**PF3D7_1244100 N-alpha-acetyltransferase 15, NatA auxiliary subunit, putative, Plasmodium falciparum [Q8I4Y9]**

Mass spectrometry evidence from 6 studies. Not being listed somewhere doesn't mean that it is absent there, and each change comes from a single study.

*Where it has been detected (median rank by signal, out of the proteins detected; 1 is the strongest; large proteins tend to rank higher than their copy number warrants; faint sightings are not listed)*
cultured cells | rank 830 of 3800 (2 studies, 640 to 1000)
cultured cells (Plasmodium falciparum with Homo sapiens) | rank 720 of 2500 (1 study)
asexual blood stage (Plasmodium falciparum with Homo sapiens) | rank 1400 of 5900 (1 study)
gametocytes | rank 1400 of 4300 (1 study)
stage V gametocytes | rank 1300 of 2300 (1 study)

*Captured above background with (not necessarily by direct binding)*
streptavidin pull-downs from schizont-stage Plasmodium falciparum NF54 parasites cultured in human erythrocytes; PfSAMS-GFP-BirA pull-down vs wild-type NF54 control pull-down: 2.4-fold (n=3)